== Rattus norvegicus Adam8 ADAM metallopeptidase domain 8 ==

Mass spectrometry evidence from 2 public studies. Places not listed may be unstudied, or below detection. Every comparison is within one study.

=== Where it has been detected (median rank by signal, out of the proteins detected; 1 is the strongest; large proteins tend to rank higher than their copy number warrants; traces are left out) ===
bronchoalveolar lavage fluid [rank 760 of 1100 (1 study)]

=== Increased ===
3 h after oleic acid vs before treatment [lung tissue of rats]: 2.8× (n=3)
6 h after oleic acid vs before treatment [lung tissue of rats]: 2.7× (n=3)